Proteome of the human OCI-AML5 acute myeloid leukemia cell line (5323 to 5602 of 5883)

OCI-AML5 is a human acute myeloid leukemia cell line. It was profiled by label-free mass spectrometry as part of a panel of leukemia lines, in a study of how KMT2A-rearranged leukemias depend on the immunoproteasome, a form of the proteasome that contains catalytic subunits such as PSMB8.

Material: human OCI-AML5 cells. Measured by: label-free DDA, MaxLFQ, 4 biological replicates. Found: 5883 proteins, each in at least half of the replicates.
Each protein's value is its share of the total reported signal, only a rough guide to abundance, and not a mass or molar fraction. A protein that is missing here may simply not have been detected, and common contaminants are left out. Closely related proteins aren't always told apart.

Rank	Gene name	Description	Share (ppm)
5323	NLRP3	NACHT, LRR and PYD domains-containing protein 3	4.9
5324	STX6	Syntaxin-6	4.9
5325	DCAF11	DDB1- and CUL4-associated factor 11	4.9
5326	ATF7	Cyclic AMP-dependent transcription factor ATF-7	4.9
5327	BET1L	BET1-like protein	4.9
5328	HAUS8	HAUS augmin-like complex subunit 8	4.9
5329	Q6ZSR9	Uncharacterized protein FLJ45252	4.9
5330	PKMYT1	Membrane-associated tyrosine- and threonine-specific cdc2-inhibitory kinase	4.9
5331	JMJD1C	Probable JmjC domain-containing histone demethylation protein 2C	4.9
5332	UGDH	UDP-glucose 6-dehydrogenase	4.9
5333	CCDC61	Centrosomal protein CCDC61	4.9
5334	INTS15	Integrator complex subunit 15	4.9
5335	WRAP53	Telomerase Cajal body protein 1	4.9
5336	KANSL3	KAT8 regulatory NSL complex subunit 3	4.9
5337	GDAP2	Ganglioside-induced differentiation-associated protein 2	4.9
5338	GAS6	Growth arrest-specific protein 6	4.8
5339	CSNK1E	Casein kinase I isoform epsilon	4.8
5340	ANKRD10	Ankyrin repeat domain-containing protein 10	4.8
5341	CARD6	Caspase recruitment domain-containing protein 6	4.8
5342	CEP135	Centrosomal protein of 135 kDa	4.8
5343	ZNHIT3	Zinc finger HIT domain-containing protein 3	4.8
5344	ZBTB7B	Zinc finger and BTB domain-containing protein 7B	4.8
5345	C12orf57	Protein C10	4.8
5346	NSUN6	tRNA (cytosine(72)-C(5))-methyltransferase NSUN6	4.8
5347	SLC35E1	Solute carrier family 35 member E1	4.8
5348	CHAC2	Glutathione-specific gamma-glutamylcyclotransferase 2	4.8
5349	RPAIN	RPA-interacting protein	4.8
5350	DTX3L	E3 ubiquitin-protein ligase DTX3L	4.8
5351	PAK4	Serine/threonine-protein kinase PAK 4	4.8
5352	RETREG3	Reticulophagy regulator 3	4.8
5353	MTERF3	Transcription termination factor 3, mitochondrial	4.8
5354	HDHD3	Haloacid dehalogenase-like hydrolase domain-containing protein 3	4.8
5355	STXBP5	Syntaxin-binding protein 5	4.8
5356	RUNX3	Runt-related transcription factor 3	4.7
5357	TSEN15	tRNA-splicing endonuclease subunit Sen15	4.7
5358	NOTCH2	Neurogenic locus notch homolog protein 2	4.7
5359	METTL5	rRNA N(6)-adenosine-methyltransferase METTL5	4.7
5360	NMNAT1	Nicotinamide/nicotinic acid mononucleotide adenylyltransferase 1	4.7
5361	MED30	Mediator of RNA polymerase II transcription subunit 30	4.7
5362	LHPP	Phospholysine phosphohistidine inorganic pyrophosphate phosphatase	4.7
5363	HINT2	Adenosine 5'-monophosphoramidase HINT2	4.7
5364	SYNE2	Nesprin-2	4.7
5365	TP53I3	Quinone oxidoreductase PIG3	4.7
5366	RBMX2	RNA-binding motif protein, X-linked 2	4.7
5367	PRAF2	PRA1 family protein 2	4.6
5368	ZC3H8	Zinc finger CCCH domain-containing protein 8	4.6
5369	SURF2	Surfeit locus protein 2	4.6
5370	DCAF16	DDB1- and CUL4-associated factor 16	4.6
5371	CDC26	Anaphase-promoting complex subunit CDC26	4.6
5372	YAF2	YY1-associated factor 2	4.6
5373	HUS1	Checkpoint protein HUS1	4.6
5374	MEN1	Menin	4.6
5375	ZNF644	Zinc finger protein 644	4.6
5376	RNASEH1	Ribonuclease H1	4.6
5377	THEM4	Acyl-coenzyme A thioesterase THEM4	4.6
5378	CLK2	Dual specificity protein kinase CLK2	4.6
5379	PROS1	Vitamin K-dependent protein S	4.6
5380	GNB1L	Guanine nucleotide-binding protein subunit beta-like protein 1	4.6
5381	RC3H1	Roquin-1	4.6
5382	AGPAT1	1-acyl-sn-glycerol-3-phosphate acyltransferase alpha	4.6
5383	RECQL4	ATP-dependent DNA helicase Q4	4.5
5384	PEX6	Peroxisomal ATPase PEX6	4.5
5385	STK11	Serine/threonine-protein kinase STK11	4.5
5386	NFYA	Nuclear transcription factor Y subunit alpha	4.5
5387	RUSF1	RUS family member 1	4.5
5388	SLC17A5	Sialin	4.5
5389	TBC1D8B	TBC1 domain family member 8B	4.5
5390	MED21	Mediator of RNA polymerase II transcription subunit 21	4.5
5391	R3HCC1	R3H and coiled-coil domain-containing protein 1	4.5
5392	KCTD15	BTB/POZ domain-containing protein KCTD15	4.5
5393	ALKBH3	Alpha-ketoglutarate-dependent dioxygenase alkB homolog 3	4.5
5394	MED19	Mediator of RNA polymerase II transcription subunit 19	4.5
5395	PRMT9	Protein arginine N-methyltransferase 9	4.5
5396	LETMD1	LETM1 domain-containing protein 1	4.5
5397	CHST14	Carbohydrate sulfotransferase 14	4.5
5398	RANBP6	Ran-binding protein 6	4.5
5399	MAP3K4	Mitogen-activated protein kinase kinase kinase 4	4.4
5400	ELF2	ETS-related transcription factor Elf-2	4.4
5401	PSMG4	Proteasome assembly chaperone 4	4.4
5402	FCHO2	F-BAR domain only protein 2	4.4
5403	SIN3B	Paired amphipathic helix protein Sin3b	4.4
5404	RNF130	E3 ubiquitin-protein ligase RNF130	4.4
5405	PLD3	5'-3' exonuclease PLD3	4.4
5406	KCTD9	BTB/POZ domain-containing protein KCTD9	4.4
5407	NCOA6	Nuclear receptor coactivator 6	4.4
5408	ERF	ETS domain-containing transcription factor ERF	4.4
5409	VPS13B	Intermembrane lipid transfer protein VPS13B	4.4
5410	SLC25A29	Mitochondrial basic amino acids transporter	4.4
5411	NDFIP1	NEDD4 family-interacting protein 1	4.4
5412	MCRS1	Microspherule protein 1	4.4
5413	DNAAF2	Protein kintoun	4.4
5414	CDIN1	CDAN1-interacting nuclease 1	4.4
5415	ZNF217	Zinc finger protein 217	4.4
5416	AP4B1	AP-4 complex subunit beta-1	4.4
5417	HLCS	Biotin--protein ligase	4.4
5418	PPCDC	Phosphopantothenoylcysteine decarboxylase	4.4
5419	PODXL2	Podocalyxin-like protein 2	4.4
5420	CMIP	C-Maf-inducing protein	4.4
5421	C1orf52	UPF0690 protein C1orf52	4.4
5422	SATB2	DNA-binding protein SATB2	4.4
5423	COX18	Cytochrome c oxidase assembly protein COX18, mitochondrial	4.4
5424	FBP1	Fructose-1,6-bisphosphatase 1	4.4
5425	C6orf120	UPF0669 protein C6orf120	4.3
5426	CEP76	Centrosomal protein of 76 kDa	4.3
5427	ATP13A3	Polyamine-transporting ATPase 13A3	4.3
5428	DDX60	Probable ATP-dependent RNA helicase DDX60	4.3
5429	MTO1	5-taurinomethyluridine-[tRNA] synthase subunit MTO1, mitochondrial	4.3
5430	RENBP	N-acylglucosamine 2-epimerase	4.3
5431	LAMTOR2	Ragulator complex protein LAMTOR2	4.3
5432	MMS22L	Protein MMS22-like	4.3
5433	MPEG1	Macrophage-expressed gene 1 protein	4.3
5434	PRDM10	PR domain zinc finger protein 10	4.3
5435	PHYH	Phytanoyl-CoA dioxygenase, peroxisomal	4.3
5436	MT-ND1	NADH-ubiquinone oxidoreductase chain 1	4.3
5437	RNF220	E3 ubiquitin-protein ligase RNF220	4.2
5438	NDUFAF6	NADH dehydrogenase (ubiquinone) complex I, assembly factor 6	4.2
5439	COX19	Cytochrome c oxidase assembly protein COX19	4.2
5440	KATNB1	Katanin p80 WD40 repeat-containing subunit B1	4.2
5441	ATR	Serine/threonine-protein kinase ATR	4.2
5442	SURF1	Surfeit locus protein 1	4.2
5443	FAM111A	Serine protease FAM111A	4.2
5444	MED11	Mediator of RNA polymerase II transcription subunit 11	4.2
5445	UQCC3	Ubiquinol-cytochrome-c reductase complex assembly factor 3	4.2
5446	DHX32	Putative pre-mRNA-splicing factor ATP-dependent RNA helicase DHX32	4.2
5447	CRTC1	CREB-regulated transcription coactivator 1	4.2
5448	TRMT13	tRNA:m(4)X modification enzyme TRM13 homolog	4.2
5449	TGFBRAP1	Transforming growth factor-beta receptor-associated protein 1	4.1
5450	RPP25L	Ribonuclease P protein subunit p25-like protein	4.1
5451	ABCB8	Mitochondrial potassium channel ATP-binding subunit	4.1
5452	DCAKD	Dephospho-CoA kinase domain-containing protein	4.1
5453	SLC25A46	Mitochondrial outer membrane protein SLC25A46	4.1
5454	FUT8	Alpha-(1,6)-fucosyltransferase	4.1
5455	MACO1	Macoilin	4.1
5456	SPRYD3	SPRY domain-containing protein 3	4.1
5457	FBXL12	F-box/LRR-repeat protein 12	4.1
5458	MCEE	Methylmalonyl-CoA epimerase, mitochondrial	4.1
5459	SFMBT2	Scm-like with four MBT domains protein 2	4.1
5460	AP4E1	AP-4 complex subunit epsilon-1	4.1
5461	SNX15	Sorting nexin-15	4.1
5462	SUDS3	Sin3 histone deacetylase corepressor complex component SDS3	4.1
5463	MAGED2	Melanoma-associated antigen D2	4.1
5464	RETREG2	Reticulophagy regulator 2	4.1
5465	BCAS3	BCAS3 microtubule associated cell migration factor	4.1
5466	PANK2	Pantothenate kinase 2, mitochondrial	4.1
5467	DDX11	ATP-dependent DNA helicase DDX11	4.1
5468	PDRG1	p53 and DNA damage-regulated protein 1	4
5469	CA13	Carbonic anhydrase 13	4
5470	MTMR3	Phosphatidylinositol-3,5-bisphosphate 3-phosphatase MTMR3	4
5471	AKT1S1	Proline-rich AKT1 substrate 1	4
5472	MTMR1	Phosphatidylinositol-3-phosphate phosphatase MTMR1	4
5473	RNF13	E3 ubiquitin-protein ligase RNF13	4
5474	MAN1A2	Mannosyl-oligosaccharide 1,2-alpha-mannosidase IB	4
5475	GTF2H5	General transcription factor IIH subunit 5	4
5476	PARP14	Protein mono-ADP-ribosyltransferase PARP14	4
5477	MTHFR	Methylenetetrahydrofolate reductase (NADPH)	4
5478	C9orf40	Uncharacterized protein C9orf40	4
5479	ZAP70	Tyrosine-protein kinase ZAP-70	4
5480	METTL17	Ribosome assembly protein METTL17, mitochondrial	4
5481	FCSK	L-fucose kinase	4
5482	IPO13	Importin-13	4
5483	SLC12A6	Solute carrier family 12 member 6	4
5484	DMTN	Dematin	4
5485	SLC30A5	Proton-coupled zinc antiporter SLC30A5	4
5486	PARP12	Protein mono-ADP-ribosyltransferase PARP12	4
5487	INPP4B	Inositol polyphosphate 4-phosphatase type II	4
5488	BRMS1	Breast cancer metastasis-suppressor 1	4
5489	ZBTB33	Transcriptional regulator Kaiso	4
5490	EMILIN2	EMILIN-2	3.9
5491	ALKBH4	Alpha-ketoglutarate-dependent dioxygenase alkB homolog 4	3.9
5492	TTC7A	Tetratricopeptide repeat protein 7A	3.9
5493	TIFAB	TRAF-interacting protein with FHA domain-containing protein B	3.9
5494	PSMC3IP	Homologous-pairing protein 2 homolog	3.9
5495	WASHC2C	WASH complex subunit 2C	3.9
5496	DPF3	Zinc finger protein DPF3	3.9
5497	MPV17	Mitochondrial inner membrane protein Mpv17	3.9
5498	TIMM17A	Mitochondrial import inner membrane translocase subunit Tim17-A	3.9
5499	MRPS21	Small ribosomal subunit protein bS21m	3.9
5500	MGRN1	E3 ubiquitin-protein ligase MGRN1	3.9
5501	CLIP2	CAP-Gly domain-containing linker protein 2	3.9
5502	FOXP4	Forkhead box protein P4	3.9
5503	RBFA	Putative ribosome-binding factor A, mitochondrial	3.9
5504	ADGRL3	Adhesion G protein-coupled receptor L3	3.9
5505	DIAPH3	Protein diaphanous homolog 3	3.8
5506	PEX5	Peroxisomal targeting signal 1 receptor	3.8
5507	AKR7A3	Aldo-keto reductase family 7 member A3	3.8
5508	EHD3	EH domain-containing protein 3	3.8
5509	FUT4	Alpha-(1,3)-fucosyltransferase 4	3.8
5510	ERAP2	Endoplasmic reticulum aminopeptidase 2	3.8
5511	GTF2A2	Transcription initiation factor IIA subunit 2	3.8
5512	ENPP4	Bis(5'-adenosyl)-triphosphatase ENPP4	3.8
5513	TPRN	Taperin	3.8
5514	RIN1	Ras and Rab interactor 1	3.8
5515	TDRKH	Tudor and KH domain-containing protein	3.8
5516	CCNDBP1	Cyclin-D1-binding protein 1	3.8
5517	SLC16A10	Monocarboxylate transporter 10	3.8
5518	CTIF	CBP80/20-dependent translation initiation factor	3.7
5519	ZHX3	Zinc fingers and homeoboxes protein 3	3.7
5520	TRERF1	Transcriptional-regulating factor 1	3.7
5521	RMND1	Required for meiotic nuclear division protein 1 homolog	3.7
5522	BPI	Bactericidal permeability-increasing protein	3.7
5523	HSCB	Iron-sulfur cluster co-chaperone protein HscB	3.7
5524	CCDC167	Coiled-coil domain-containing protein 167	3.7
5525	RICTOR	Rapamycin-insensitive companion of mTOR	3.6
5526	NRDE2	Nuclear exosome regulator NRDE2	3.6
5527	SPINDOC	Spindlin interactor and repressor of chromatin-binding protein	3.6
5528	STARD3	StAR-related lipid transfer protein 3	3.6
5529	WDR73	Integrator complex assembly factor WDR73	3.6
5530	MAPK12	Mitogen-activated protein kinase 12	3.6
5531	MPC1	Mitochondrial pyruvate carrier 1	3.6
5532	DOT1L	Histone-lysine N-methyltransferase, H3 lysine-79 specific	3.6
5533	BTD	Biotinidase	3.6
5534	KDM1B	Lysine-specific histone demethylase 2	3.6
5535	TNFAIP2	Tumor necrosis factor alpha-induced protein 2	3.6
5536	ZFC3H1	Zinc finger C3H1 domain-containing protein	3.6
5537	RASAL2	Ras GTPase-activating protein nGAP	3.5
5538	RAVER2	Ribonucleoprotein PTB-binding 2	3.5
5539	ALG10/ALG10B	Dol-P-Glc:Glc(2)Man(9)GlcNAc(2)-PP-Dol alpha-1,2-glucosyltransferase	3.5
5540	FLOT1	Flotillin-1	3.5
5541	RALGAPB	Ral GTPase-activating protein subunit beta	3.5
5542	SLC39A9	Zinc transporter ZIP9	3.5
5543	KCTD18	BTB/POZ domain-containing protein KCTD18	3.5
5544	ANKRD39	Ankyrin repeat domain-containing protein 39	3.5
5545	QPCTL	Glutaminyl-peptide cyclotransferase-like protein	3.5
5546	TMEM164	Transmembrane protein 164	3.5
5547	TMEM128	Transmembrane protein 128	3.5
5548	MYSM1	Deubiquitinase MYSM1	3.5
5549	TOR2A	Torsin-2A	3.5
5550	TMEM223	Transmembrane protein 223	3.4
5551	LPGAT1	Acyl-CoA:lysophosphatidylglycerol acyltransferase 1	3.4
5552	TUT4	Terminal uridylyltransferase 4	3.4
5553	SMG5	Nonsense-mediated mRNA decay factor SMG5	3.4
5554	ENGASE	Cytosolic endo-beta-N-acetylglucosaminidase	3.4
5555	SPTB	Spectrin beta chain, erythrocytic	3.4
5556	ATF2	Cyclic AMP-dependent transcription factor ATF-2	3.4
5557	RAB23	Ras-related protein Rab-23	3.4
5558	NUDT6	Nucleoside diphosphate-linked moiety X motif 6	3.4
5559	TASOR2	Protein TASOR 2	3.4
5560	SCNM1	Sodium channel modifier 1	3.4
5561	MAST3	Microtubule-associated serine/threonine-protein kinase 3	3.4
5562	SCYL3	Protein-associating with the carboxyl-terminal domain of ezrin	3.4
5563	SMG6	Telomerase-binding protein EST1A	3.4
5564	AP3M2	AP-3 complex subunit mu-2	3.4
5565	UBP1	Upstream-binding protein 1	3.4
5566	OBSL1	Obscurin-like protein 1	3.4
5567	MOB2	MOB kinase activator 2	3.4
5568	PPP3CC	Serine/threonine-protein phosphatase 2B catalytic subunit gamma isoform	3.4
5569	PHC3	Polyhomeotic-like protein 3	3.4
5570	TACC2	Transforming acidic coiled-coil-containing protein 2	3.4
5571	ESCO2	N-acetyltransferase ESCO2	3.3
5572	ZNRF2	E3 ubiquitin-protein ligase ZNRF2	3.3
5573	NEK3	Serine/threonine-protein kinase Nek3	3.3
5574	JAK3	Tyrosine-protein kinase JAK3	3.3
5575	H6PD	GDH/6PGL endoplasmic bifunctional protein	3.3
5576	NOTCH1	Neurogenic locus notch homolog protein 1	3.3
5577	IGFBP2	Insulin-like growth factor-binding protein 2	3.3
5578	PKNOX1	Homeobox protein PKNOX1	3.3
5579	SNX4	Sorting nexin-4	3.3
5580	ZYG11B	Protein zyg-11 homolog B	3.3
5581	NAA80	N-alpha-acetyltransferase 80	3.3
5582	EXOG	Nuclease EXOG, mitochondrial	3.2
5583	SLC39A8	Metal cation symporter ZIP8	3.2
5584	NUDT3	Diphosphoinositol polyphosphate phosphohydrolase 1	3.2
5585	TRIM58	E3 ubiquitin-protein ligase TRIM58	3.2
5586	ASPM	Abnormal spindle-like microcephaly-associated protein	3.2
5587	BAZ2B	Bromodomain adjacent to zinc finger domain protein 2B	3.2
5588	DNA2	DNA replication ATP-dependent helicase/nuclease DNA2	3.2
5589	RNFT1	E3 ubiquitin-protein ligase RNFT1	3.2
5590	YPEL5	Protein yippee-like 5	3.2
5591	CDCA3	Cell division cycle-associated protein 3	3.2
5592	NOSTRIN	Nostrin	3.2
5593	ADAM9	Disintegrin and metalloproteinase domain-containing protein 9	3.2
5594	PTPN18	Tyrosine-protein phosphatase non-receptor type 18	3.2
5595	CDC7	Cell division cycle 7-related protein kinase	3.2
5596	RFXANK	DNA-binding protein RFXANK	3.1
5597	NKIRAS2	NF-kappa-B inhibitor-interacting Ras-like protein 2	3.1
5598	PKIB	cAMP-dependent protein kinase inhibitor beta	3.1
5599	ABRAXAS1	BRCA1-A complex subunit Abraxas 1	3.1
5600	TENT2	Poly(A) RNA polymerase GLD2	3.1
5601	CLN6	Ceroid-lipofuscinosis neuronal protein 6	3.1
5602	FAAP100	Fanconi anemia core complex-associated protein 100	3.1